Liprin-alpha-3 (Ppfia3) in Mus musculus

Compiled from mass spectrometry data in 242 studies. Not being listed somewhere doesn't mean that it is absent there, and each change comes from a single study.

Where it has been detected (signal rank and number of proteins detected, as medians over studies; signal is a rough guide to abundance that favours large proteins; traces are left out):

cultured hippocampal neurons; #260 of 4400 (1 study)
prefrontal cortex; #410 of 5600 (4 studies, 260 to 540)
thalamus; #560 of 5200 (2 studies, 220 to 900)
cerebral cortex; #570 of 4400 (16 studies, middle half 490 to 950)
corpus callosum; #680 of 5100 (2 studies, 570 to 790)
MIN6 cells; #870 of 8300 (1 study)
medial prefrontal cortex; #480 of 2400 (1 study)
striatum; #690 of 4900 (10 studies, middle half 640 to 830)
brain; #680 of 4400 (45 studies, middle half 380 to 1300)
mixed forebrain culture; #620 of 3300 (1 study)
cortical neurons (Mus musculus with West Nile virus); #770 of 4800 (1 study)
midbrain; #810 of 5100 (1 study)
hippocampus; #750 of 4200 (45 studies, middle half 510 to 1100)
frontal cortex; #870 of 5400 (2 studies, 730 to 1000)
dentate gyrus; #750 of 3800 (2 studies, 660 to 830)
cortical neurons; #920 of 5200 (8 studies, middle half 720 to 1700)
primary neurons; #1400 of 9200 (1 study)
Purkinje cells; #730 of 2600 (1 study)
ventral tegmental area; #890 of 3200 (1 study)
skeletal muscle fibers; #670 of 1800 (1 study)
hippocampal neurons; #1400 of 7300 (2 studies, 1200 to 1500)
hypothalamus; #1200 of 5000 (8 studies, middle half 990 to 1300)
ileum; #560 of 1100 (1 study)
olfactory bulb; #1100 of 3600 (3 studies, 950 to 1700)
cortex; #1100 of 3400 (4 studies, 490 to 2400)
motor cortex; #910 of 2100 (1 study)
cortico-hippocampal neurons; #1300 of 3800 (1 study)
femur; #1700 of 6200 (1 study)
caudate putamen; #850 of 1500 (1 study)
nucleus accumbens; #970 of 1900 (3 studies, 600 to 1100)
forebrain; #1500 of 4700 (2 studies, 750 to 2300)
tendon; #1300 of 3000 (2 studies, 1100 to 1400)
diaphragm; #1800 of 6100 (1 study)
RAW264.7 cells (Mus musculus with Streptococcus suis); #1200 of 2800 (1 study)
dorsal root ganglion; #2100 of 7900 (3 studies, 1200 to 2900)
hippocampal slice culture; #1000 of 1800 (1 study)
cerebellum; #1500 of 3600 (11 studies, middle half 1300 to 1900)
forearm bone; #2000 of 6400 (1 study)
hippocampal CA pyramidal cell layer; #1600 of 3800 (1 study)
medial forebrain bundle; #980 of 1500 (1 study)
pelvis; #2100 of 6100 (1 study)
brainstem; #1900 of 5000 (2 studies, 1400 to 2400)
dentate gyrus granule cell layer; #1700 of 3700 (1 study)
neural retina; #2300 of 6200 (2 studies, 2000 to 2500)
muscle-tendon junction; #1700 of 3400 (1 study)
spinal cord stem cell cultures; #2600 of 7700 (1 study)
retina; #2200 of 4800 (7 studies, 390 to 3900)
forebrain excitatory neurons; #2200 of 4700 (1 study)
cortical GFP-negative cells; #2300 of 4700 (1 study)
circle of Willis; #2100 of 4000 (1 study)
Hepa 1-6 cells; #3100 of 7800 (1 study)
embryonic cerebral cortex; #2800 of 6200 (2 studies, 2700 to 2900)
embryo head; #3000 of 7400 (1 study)
spinal cord; #2100 of 3400 (4 studies, 1400 to 2200)
liver; #3300 of 7000 (7 studies, 1500 to 6000)
sciatic nerve; #3400 of 7000 (3 studies, 1900 to 4800)
paw skin; #3500 of 6900 (2 studies, 3100 to 3900)
T cells; #3700 of 7400 (1 study)
ovary; #3300 of 5900 (1 study)
brain endothelial cells; #3800 of 7200 (1 study)
pancreatic islets; #4100 of 8400 (3 studies, 1500 to 5900)
embryonic fibroblasts; #3800 of 6700 (3 studies, 3300 to 4000)
Th2 cells; #3900 of 7100 (1 study)
heart; #3500 of 5900 (3 studies, 460 to 3700)
Ba/F3 cells; #3500 of 5700 (1 study)
neocortex; #3500 of 5100 (1 study)
CD4+ T cells; #3900 of 6100 (1 study)
embryonic stem cells; #4000 of 5700 (1 study)
lymph node T cells; #4400 of 7000 (1 study)
hippocampal graft (Homo sapiens with Mus musculus); #5100 of 7600 (1 study)
subcutaneous adipose tissue; #5900 of 8700 (1 study)

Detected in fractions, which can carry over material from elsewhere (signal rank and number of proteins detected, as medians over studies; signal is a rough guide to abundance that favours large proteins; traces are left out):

hippocampus, FACS-sorted mossy fiber synaptosomes; #220 of 2400 (1 study)
cerebral cortex, synaptoneurosomes; #350 of 5500 (2 studies, 240 to 470)
hippocampus, autophagic vesicles; #220 of 1800 (1 study)
striatum synaptosomes, synaptosomes; #290 of 2500 (1 study)
brain, membranes; #440 of 3900 (3 studies, 320 to 820)
brain, synaptoneurosomes; #460 of 4300 (1 study)
brain, synaptic vesicles; #420 of 3100 (1 study)
hippocampus, synaptosomes; #600 of 4900 (4 studies, 300 to 1500)
cerebral cortex, synaptic fraction; #380 of 1700 (1 study)
brain, mitochondria; #530 of 3100 (1 study)
synaptosomes; #480 of 2300 (2 studies, 450 to 520)
cerebral cortex, synaptosomes; #810 of 6400 (2 studies, 340 to 1300)
spinal cord, insoluble fraction; #630 of 3800 (1 study)
cortical neuron neurites, neurites; #700 of 4500 (1 study)
brain, synaptosomes; #510 of 1800 (1 study)
prefrontal cortex, synaptic membranes; #710 of 3100 (1 study)
hippocampus, cytosol; #1200 of 7800 (1 study)
striatum, synaptosomes; #1300 of 7800 (1 study)
cerebral cortex, cytosol; #1400 of 8200 (1 study)
hippocampus, synaptic membranes; #840 of 2900 (1 study)
cortical neuron soma, soma; #1400 of 5800 (1 study)
inferior colliculus, synaptosome-enriched P2 fraction; #1300 of 4700 (1 study)

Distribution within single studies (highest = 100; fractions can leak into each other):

telencephalon 100, skeletal muscle 72, cerebellum 64, heart 47, down to lung 22
brain 100, kidney 25, liver 22
brain 100, liver 31, kidney 21
brain 100, stomach 11, large intestine 7
dorsal spinal cord 100, dorsal root ganglion 44, paw skin 38, sciatic nerve 33
frontal cortex 100, hippocampus 84, striatum 70, septum 69, down to cerebellum 44

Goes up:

day 3 vs day 0 of reprogramming, wild-type — mouse embryonic fibroblasts and early iPSC colonies during reprogramming with Yamanaka factors — 2.4x (n=3)
high-fat diet-induced obesity vs chow-fed control — inguinal white adipose tissue of adult male C57BL/6J mice — 2.3x (n=5)
E15.5 vs E14 — neocortex lysate of CD-1 mice — 2.4x (n=3)
P0 vs E17 — neocortex lysate of CD-1 mice — 1.6x (n=3)

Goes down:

adenine-induced chronic kidney disease vs control diet, both vehicle-treated — tibial bone marrow of adult male C57BL/6JCrl mice — 1.6x (n=5)
Compound 27 Elovl1 inhibitor (7 days) vs vehicle — membrane fraction of bone marrow cells from INR leukemic mice co-cultured with bone marrow endothelial cells — 1.8x (n=3)
cycloheximide (12 h) vs untreated (12 h) — cultured early preimplantation embryos of mice — quantified only in Control 12 h (n=2)
old (24 months) vs young (3 months) — whole lung of C57BL/6 mice — quantified only in young (n=4)
Mfn2 knockout vs control, at 8 weeks — YFP-high sorted Purkinje neurons of mice — 2.1x (n=3)
glutamatergic neuron-specific Fbxo7 knockout vs wild type — synaptic membrane fraction from striatum of mice — 1.6x (n=3)

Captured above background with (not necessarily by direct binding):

anti-Menin pull-down vs control IgG pull-down — cerebral cortex of E18.5 mouse embryos — 110x (n=2)
Myc-BirA*-TRIM9 deltaRING pull-down vs Myc-BirA* alone — streptavidin pull-downs of biotinylated proteins from cultured mouse embryonic cortical neurons — 3.1x (n=2)
Myc-BirA*-TRIM67 deltaRING pull-down vs Myc-BirA* alone — streptavidin pull-downs of biotinylated proteins from cultured mouse embryonic cortical neurons — 6.2x (n=2)
GFP-liprin-α1 pull-down vs GFP alone, basal glucose — anti-GFP pull-downs from mouse MIN6 cells expressing GFP-liprin-α1 vs anti-GFP pull-downs from mouse MIN6 cells expressing GFP — quantified only in Liprin basal (n=3)
GFP-liprin-α1 pull-down vs GFP alone, stimulated glucose — anti-GFP pull-downs from mouse MIN6 cells expressing GFP-liprin-α1 vs anti-GFP pull-downs from mouse MIN6 cells expressing GFP — quantified only in Liprin stimulated (n=3)
R3 peptide pull-down vs A3 control peptide pull-down — pull-downs with biotinylated peptides from sciatic nerve axoplasm of mice — quantified only in R3 peptide (n=3)
APEX2 labeling vs APEX2-negative control — streptavidin pull-downs from striatum of adult mice with APEX2 expressed in dopaminergic neurons — quantified only in Str APEX2 (n=4)

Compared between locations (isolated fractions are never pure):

brain capillary fraction vs whole brain lysate — Mus musculus — 3.6x lower (n=4)
isolated brain endothelial cells vs full brain tissue — Mus musculus — 180x lower (n=4)
cerebellum vs frontal cortex — Mus musculus — 2.2x lower (n=8)
dorsal spinal cord vs dorsal root ganglia — Mus musculus — 2.3x higher (n=6)
heart vs skeletal muscle — Mus musculus — 1.5x lower (n=4)
kidney vs brain — Mus musculus — 4.1x lower (n=2)
kidney vs brain — Mus musculus — 4.7x lower (n=2)
liver vs brain — Mus musculus — 4.5x lower (n=2)
liver vs brain — Mus musculus — 3.2x lower (n=2)
telencephalon vs cerebellum — Mus musculus — 1.5x higher (n=4)

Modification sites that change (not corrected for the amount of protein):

S1164 phosphorylation (P60469): TrkC D240A;D242A knock-in vs wild type — cortex of 4-6 week-old mice — 1.9x higher (n=4)
S1164 phosphorylation (P60469): high KCl (56 mM, 5 min) vs low KCl (5.6 mM, 5 min) — cultured hippocampal neurons from mouse embryos (DIV21) — 1.4x lower (n=4)
S321 phosphorylation (P60469): pilocarpine-induced status epilepticus vs mock treatment, both 24 h after, diazepam given to both — hippocampus of adult male C57BL/6N mice — 1.3x higher (n=4)
S683 phosphorylation (P60469): HBSS starvation (1 h) vs fed DMEM, in ULK1-re-expressing cells — ULK1/ULK2 double knockout mouse embryonic fibroblasts — 1.7x higher (n=5)
S683 phosphorylation (P60469): high KCl (56 mM, 5 min) vs low KCl (5.6 mM, 5 min) — cultured hippocampal neurons from mouse embryos (DIV21) — 1.8x lower (n=4)
S69 phosphorylation (P60469): pilocarpine-induced status epilepticus vs mock treatment, both 4 h after, diazepam given to both — hippocampus of adult male C57BL/6N mice — 1.7x higher (n=4)